**BTF3L4 Transcription factor BTF3 homolog 4, Gallus gallus**

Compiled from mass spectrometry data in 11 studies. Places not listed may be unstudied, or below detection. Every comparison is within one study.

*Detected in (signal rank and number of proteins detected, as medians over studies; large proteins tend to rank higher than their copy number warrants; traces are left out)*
- skeletal muscle; no. 140 of 1000 (1 study)
- chondrogenic micromass culture; no. 400 of 5900 (1 study)
- DT40 cells; no. 480 of 5100 (2 studies, 280 to 690)
- midbrain; no. 610 of 5800 (1 study)
- upper beak epithelium; no. 330 of 1500 (1 study)
- egg tooth; no. 330 of 1400 (1 study)
- liver; no. 740 of 3300 (2 studies, 290 to 1200)
- brain; no. 1100 of 6300 (1 study)
- embryonic fibroblasts; no. 1200 of 2300 (1 study)
- bursa of Fabricius (Gallus gallus with Reticuloendotheliosis virus); no. 2000 of 5600 (1 study)

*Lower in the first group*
- chondrogenic micromass cultures from chicken embryonic limb bud chondroprogenitor cells; day 6 vs day 1 of chondrogenic culture: 2.4-fold (n=3)

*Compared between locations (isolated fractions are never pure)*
- Gallus gallus embryo cells; migrasomes (trypsin) vs cell body: 1.5-fold lower (n=2)